## Vitis vinifera VIT_03s0091g00700 ATP-dependent Clp protease proteolytic subunit [D7SXR5]

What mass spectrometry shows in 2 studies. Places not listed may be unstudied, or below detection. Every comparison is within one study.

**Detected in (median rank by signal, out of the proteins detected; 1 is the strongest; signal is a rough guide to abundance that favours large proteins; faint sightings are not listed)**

leaf: #420 of 2900 (1 study)
leaf (Vitis vinifera with Grapevine red blotch virus): #450 of 3000 (1 study)
young leaf: #720 of 2400 (1 study)
young leaf (Vitis vinifera with Grapevine red blotch virus): #860 of 2400 (1 study)
berry mesocarp: #840 of 1400 (1 study)
leaf petiole (Vitis vinifera with Grapevine red blotch virus): #1700 of 4000 (1 study)
leaf petiole: #1700 of 3900 (1 study)

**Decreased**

veraison vs pre-veraison, in berry mesocarp of Niagara Rosada grapevine: 2.5-fold (n=3)
post-veraison vs pre-veraison, in berry mesocarp of Niagara Rosada grapevine: 3.4-fold (n=3)